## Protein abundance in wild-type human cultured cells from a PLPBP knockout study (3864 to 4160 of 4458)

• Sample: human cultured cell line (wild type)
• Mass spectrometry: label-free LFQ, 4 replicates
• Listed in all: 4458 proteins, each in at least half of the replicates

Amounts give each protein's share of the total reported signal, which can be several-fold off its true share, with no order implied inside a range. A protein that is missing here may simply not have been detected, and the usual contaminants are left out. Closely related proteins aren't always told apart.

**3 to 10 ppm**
Gene name	Protein name
ABHD16A	Phosphatidylserine lipase ABHD16A
ABHD6	Monoacylglycerol lipase ABHD6
ABR	Active breakpoint cluster region-related protein
ACAP2	Arf-GAP with coiled-coil, ANK repeat and PH domain-containing protein 2
ACTR8	Actin-related protein 8
ADGRL2	Adhesion G protein-coupled receptor L2
ADNP	Activity-dependent neuroprotector homeobox protein
AGA	N(4)-(beta-N-acetylglucosaminyl)-L-asparaginase
AGO2	Protein argonaute-2
ALG2	Alpha-1,3/1,6-mannosyltransferase ALG2
ANKZF1	tRNA endonuclease ANKZF1
ANO6	Anoctamin-6
AP1G2	AP-1 complex subunit gamma-like 2
ARHGAP5	Rho GTPase-activating protein 5
ARMC9	LisH domain-containing protein ARMC9
AS3MT	Arsenite methyltransferase
ATF7IP	Activating transcription factor 7-interacting protein 1
ATG16L1	Autophagy-related protein 16-1
ATL1	Atlastin-1
ATP5F1D	ATP synthase F(1) complex subunit delta, mitochondrial
ATP8	ATP synthase protein 8
AURKA	Aurora kinase A
AURKB	Aurora kinase B
AVEN	Cell death regulator Aven
B4GALT1	Beta-1,4-galactosyltransferase 1
B7Z5V6	Lysosomal alpha-glucosidase
BAG4	BAG family molecular chaperone regulator 4
BAG5	BAG family molecular chaperone regulator 5
BLM	RecQ-like DNA helicase BLM
BORCS6	BLOC-1-related complex subunit 6
C5orf22	UPF0489 protein C5orf22
C9orf40	Uncharacterized protein C9orf40
CASP7	Caspase-7
CASP8	Caspase-8
CBX5	Chromobox protein homolog 5
CCDC117	Coiled-coil domain-containing protein 117
CCDC127	Coiled-coil domain-containing protein 127
CCDC88A	Girdin
CD276	CD276 antigen
CDC42BPA	Serine/threonine-protein kinase MRCK alpha
CDK13	Cyclin-dependent kinase 13
CDK16	Cyclin-dependent kinase 16
CDK5RAP1	Mitochondrial tRNA methylthiotransferase CDK5RAP1
CENPE	Centromere-associated protein E
CEP41	Centrosomal protein of 41 kDa
CHD3	Chromodomain-helicase-DNA-binding protein 3
CHDH	Choline dehydrogenase, mitochondrial
CHMP7	Charged multivesicular body protein 7
CNOT6/CNOT6L	CCR4-NOT transcription complex subunit 6
CNPY4	Protein canopy homolog 4
COMMD5	COMM domain-containing protein 5
COMMD7	COMM domain-containing protein 7
COQ3	Ubiquinone biosynthesis O-methyltransferase, mitochondrial
CTDP1	RNA polymerase II subunit A C-terminal domain phosphatase
CTTNBP2NL	CTTNBP2 N-terminal-like protein
CWC22	Pre-mRNA-splicing factor CWC22 homolog
CYB5R4	Cytochrome b5 reductase 4
DAGLB	Diacylglycerol lipase-beta
DDB2	DNA damage-binding protein 2
DDX54	ATP-dependent RNA helicase DDX54
DIS3L2	DIS3-like exonuclease 2
DOCK11	Dedicator of cytokinesis protein 11
DPCD	Protein DPCD
DPF2	Zinc finger protein ubi-d4
DPH1	2-(3-amino-3-carboxypropyl)histidine synthase subunit 1
DPY19L1	Protein C-mannosyl-transferase DPY19L1
DUSP9	Dual specificity protein phosphatase 9
DYNC2I2	Cytoplasmic dynein 2 intermediate chain 2
ECT2	Protein ECT2
EFHD1	EF-hand domain-containing protein D1
ELP6	Elongator complex protein 6
ENDOD1	Endonuclease domain-containing 1 protein
ENPP4	Bis(5'-adenosyl)-triphosphatase ENPP4
EP400	E1A-binding protein p400
EPS8	Epidermal growth factor receptor kinase substrate 8
ERAP1	Endoplasmic reticulum aminopeptidase 1
ERCC2	General transcription and DNA repair factor IIH helicase subunit XPD
F8A1	40-kDa huntingtin-associated protein
FAM210A	Protein FAM210A
FBRS	Probable fibrosin-1
FBXO7	F-box only protein 7
FCHO2	F-BAR domain only protein 2
FIGNL1	Fidgetin-like protein 1
FNBP1L	Formin-binding protein 1-like
FOXRED1	FAD-dependent oxidoreductase domain-containing protein 1
GCHFR	GTP cyclohydrolase 1 feedback regulatory protein
GGCX	Vitamin K-dependent gamma-carboxylase
GHDC	GH3 domain-containing protein
GK/GK3	Glycerol kinase
GNL2	Nucleolar GTP-binding protein 2
GOLGA1	
GOLM2	Protein GOLM2
GPN3	GPN-loop GTPase 3
GRB10	Growth factor receptor-bound protein 10
GRN	Progranulin
GSTCD	Glutathione S-transferase C-terminal domain-containing protein
GTF2H2C/GTF2H2	General transcription factor IIH subunit 2-like protein
HAUS2	HAUS augmin-like complex subunit 2
HAUS8	HAUS augmin-like complex subunit 8
HEMK2	Methyltransferase HEMK2
HIP1	Huntingtin-interacting protein 1
HOXA9/HOXC9/HOXD10/…	Homeobox protein Hox-A9
HPS6	BLOC-2 complex member HPS6
HTATIP2	Protein HTATIP2
HUS1	Checkpoint protein HUS1
IKBKB	Inhibitor of nuclear factor kappa-B kinase subunit beta
IMPACT	Protein IMPACT
INPP5K	Inositol polyphosphate 5-phosphatase K
INTS11	Integrator complex subunit 11
INTS4	Integrator complex subunit 4
IRAK4	Interleukin-1 receptor-associated kinase 4
IRF3	Interferon regulatory factor 3
ITGA5	Integrin alpha-5
ITPR2	Inositol 1,4,5-trisphosphate-gated calcium channel ITPR2
JUP	Junction plakoglobin
KBTBD6	Kelch repeat and BTB domain-containing protein 6
KDM3A	Lysine-specific demethylase 3A
KIDINS220	Kinase D-interacting substrate of 220 kDa
KLHL9/KLHL13	Kelch-like protein 9
KLRG2	Killer cell lectin-like receptor subfamily G member 2
KYAT1	Kynurenine--oxoglutarate transaminase 1
LDB1	LIM domain-binding protein 1
LENG8	Leukocyte receptor cluster member 8
LGALSL	Galectin-related protein
LIN7A	Protein lin-7 homolog A
LLPH	Protein LLP homolog
MAML1	Mastermind-like protein 1
MAN1A1	Mannosyl-oligosaccharide 1,2-alpha-mannosidase IA
MAP3K20	Mitogen-activated protein kinase kinase kinase 20
MAP3K4	Mitogen-activated protein kinase kinase kinase 4
MARK1	Serine/threonine-protein kinase MARK1
MED16	Mediator of RNA polymerase II transcription subunit 16
MED20	Mediator of RNA polymerase II transcription subunit 20
MED30	Mediator of RNA polymerase II transcription subunit 30
MEF2A	Myocyte-specific enhancer factor 2A
METTL17	Ribosome assembly protein METTL17, mitochondrial
METTL26	Methyltransferase-like 26
MFN1	Mitofusin-1
MGAT1	Alpha-1,3-mannosyl-glycoprotein 2-beta-N-acetylglucosaminyltransferase
MGST3	Glutathione S-transferase 3, mitochondrial
MIOS	GATOR2 complex protein MIOS
MMACHC	Cyanocobalamin reductase / alkylcobalamin dealkylase
MPHOSPH6	M-phase phosphoprotein 6
MPP2	MAGUK p55 subfamily member 2
MRPL32	Large ribosomal subunit protein bL32m
MSRB2	Methionine-R-sulfoxide reductase B2, mitochondrial
MTERF3	Transcription termination factor 3, mitochondrial
MTHFR	Methylenetetrahydrofolate reductase (NADPH)
MTHFS	5-formyltetrahydrofolate cyclo-ligase
MTIF3	Translation initiation factor IF-3, mitochondrial
MYO1D	Unconventional myosin-Id
NAA40	N-alpha-acetyltransferase 40
NDI	NADH-ubiquinone oxidoreductase chain 1
NEDD4L	E3 ubiquitin-protein ligase NEDD4-like
NFKB1	Nuclear factor NF-kappa-B p105 subunit
NFYA	Nuclear transcription factor Y subunit alpha
NKIRAS2	NF-kappa-B inhibitor-interacting Ras-like protein 2
NME1	Nucleoside diphosphate kinase A
NOP16	Nucleolar protein 16
NR3C1	Glucocorticoid receptor
NSMCE1	Non-structural maintenance of chromosomes element 1 homolog
NSRP1	Nuclear speckle splicing regulatory protein 1
OBSL1	Obscurin-like protein 1
OCLN	Occludin
OXR1	Oxidation resistance protein 1
P3H3	Prolyl 3-hydroxylase 3
PALD1	Paladin
PANK2	Pantothenate kinase 2, mitochondrial
PAPOLG	Poly(A) polymerase gamma
PAXIP1	PAX-interacting protein 1
PCM1	Pericentriolar material 1 protein
PECR	Peroxisomal trans-2-enoyl-CoA reductase
PFKFB2	6-phosphofructo-2-kinase/fructose-2,6-bisphosphatase 2
PGS1	CDP-diacylglycerol--glycerol-3-phosphate 3-phosphatidyltransferase, mitochondrial
PHF10	PHD finger protein 10
PLGRKT	Plasminogen receptor (KT)
PMF1	Polyamine-modulated factor 1
PML	Protein PML
POLG	DNA polymerase subunit gamma-1
POLR1A	DNA-directed RNA polymerase I subunit RPA1
POLR1D	DNA-directed RNA polymerases I and III subunit RPAC2
POP4	Ribonuclease P protein subunit p29
PPFIBP1	Liprin-beta-1
PPM1A	Protein phosphatase 1A
PPOX	Protoporphyrinogen oxidase
PSTPIP2	Proline-serine-threonine phosphatase-interacting protein 2
PTDSS1	Phosphatidylserine synthase 1
PTGR2	Prostaglandin reductase 2
PTGR3	Prostaglandin reductase 3
PTOV1	Prostate tumor-overexpressed gene 1 protein
PTPMT1	Phosphatidylglycerophosphatase and protein-tyrosine phosphatase 1
PTPN9	Tyrosine-protein phosphatase non-receptor type 9
PTS	6-pyruvoyl tetrahydrobiopterin synthase
RAB39B	Ras-related protein Rab-39B
RABAC1	Prenylated Rab acceptor protein 1
RAPGEF6	Rap guanine nucleotide exchange factor 6
RARS2	Probable arginine--tRNA ligase, mitochondrial
RCCD1	RCC1 domain-containing protein 1
REEP3	Receptor expression-enhancing protein 3
REEP4	Receptor expression-enhancing protein 4
RIF1	Telomere-associated protein RIF1
RIOK3	Serine/threonine-protein kinase RIO3
RMND1	Required for meiotic nuclear division protein 1 homolog
RNASEH1	Ribonuclease H1
RNF14	E3 ubiquitin-protein ligase RNF14
RPP25L	Ribonuclease P protein subunit p25-like protein
RRAS2	Ras-related protein R-Ras2
RRP15	RRP15-like protein
RSBN1	Lysine-specific demethylase 9
RSBN1L	Lysine-specific demethylase RSBN1L
RXRA/RXRG	Retinoic acid receptor RXR-alpha
S100A10	Protein S100-A10
SACS	Sacsin
SEC22A	Vesicle-trafficking protein SEC22a
SELENBP1	Methanethiol oxidase
SELENOS	Selenoprotein S
SENP3	Sentrin-specific protease 3
SEPTIN3	Neuronal-specific septin-3
SFXN2	Sideroflexin-2
SH2D4A	SH2 domain-containing protein 4A
SLAIN2	SLAIN motif-containing protein 2
SLC12A7	Solute carrier family 12 member 7
SLC25A15	Mitochondrial ornithine transporter 1
SLC25A19	Mitochondrial thiamine pyrophosphate carrier
SLC25A21	Mitochondrial 2-oxodicarboxylate carrier
SLC35E1	Solute carrier family 35 member E1
SLC4A7	Anion exchange protein
SLX9	Ribosome biogenesis protein SLX9 homolog
SMG5	Nonsense-mediated mRNA decay factor SMG5
SMIM20	Small integral membrane protein 20
SMPD4	Sphingomyelin phosphodiesterase 4
SNUPN	Snurportin-1
SNX15	Sorting nexin-15
SNX18	Sorting nexin-18
SP1	Transcription factor Sp1
SPATS2L	SPATS2-like protein
SPEN	Msx2-interacting protein
SPRYD7	SPRY domain-containing protein 7
SRBD1	S1 RNA-binding domain-containing protein 1
STAU2	Double-stranded RNA-binding protein Staufen homolog 2
STK3	Serine/threonine-protein kinase 3
STK38L	Serine/threonine-protein kinase 38-like
STXBP4	Syntaxin-binding protein 4
SUOX	Sulfite oxidase, mitochondrial
SURF1	Surfeit locus protein 1
SUSD5	Sushi domain-containing protein 5
SUZ12	Polycomb protein SUZ12
TACC1	Transforming acidic coiled-coil-containing protein 1
TAF4	Transcription initiation factor TFIID subunit 4
TAF5L	TAF5-like RNA polymerase II p300/CBP-associated factor-associated factor 65 kDa subunit 5L
TAF6L	TAF6-like RNA polymerase II p300/CBP-associated factor-associated factor 65 kDa subunit 6L
TAP1	Antigen peptide transporter 1
TARS3	Threonine--tRNA ligase 2, cytoplasmic
TATDN1	Deoxyribonuclease TATDN1
TEFM	Transcription elongation factor, mitochondrial
TERF2	Telomeric repeat-binding factor 2
TIPIN	TIMELESS-interacting protein
TMEM41A	Transmembrane protein 41A
TMEM65	Transmembrane protein 65
TMUB1	Transmembrane and ubiquitin-like domain-containing protein 1
TOE1	Target of EGR1 protein 1
TOLLIP	Toll-interacting protein
TOP3A	DNA topoisomerase 3-alpha
TOP3B	DNA topoisomerase 3-beta-1
TRAF2	TNF receptor-associated factor 2
TRIM26	Tripartite motif-containing protein 26
TRIO	Triple functional domain protein
TRMT13	tRNA:m(4)X modification enzyme TRM13 homolog
TRMT61B	tRNA (adenine(58)-N(1))-methyltransferase, mitochondrial
TSEN54	tRNA-splicing endonuclease subunit Sen54
TSPYL1	Testis-specific Y-encoded-like protein 1
TSSC4	U5 small nuclear ribonucleoprotein TSSC4
TTC13	Tetratricopeptide repeat protein 13
TTI2	TELO2-interacting protein 2
TTYH3	Protein tweety homolog 3
TUBGCP4	Gamma-tubulin complex component 4
UACA	Uveal autoantigen with coiled-coil domains and ankyrin repeats
UBR1	E3 ubiquitin-protein ligase UBR1
UQCC4	Ubiquinol-cytochrome c reductase complex assembly factor 4
UTP14A	U3 small nucleolar RNA-associated protein 14 homolog A
VIPAS39	Spermatogenesis-defective protein 39 homolog
VMA12	Vacuolar ATPase assembly protein VMA12
WDCP	WD repeat and coiled-coil-containing protein
WDR91	WD repeat-containing protein 91
WFS1	Wolframin
YBEY	Endoribonuclease YbeY
YEATS2	YEATS domain-containing protein 2
YEATS4	YEATS domain-containing protein 4
YIPF3	Protein YIPF3
ZBTB11	Zinc finger and BTB domain-containing protein 11
ZBTB8OS	Protein archease
ZDHHC13	Palmitoyltransferase ZDHHC13
ZFR	Zinc finger RNA-binding protein
ZHX1	Zinc fingers and homeoboxes protein 1
ZMIZ1	Zinc finger MIZ domain-containing protein 1
ZNF768	Zinc finger protein 768
ZYG11B	Protein zyg-11 homolog B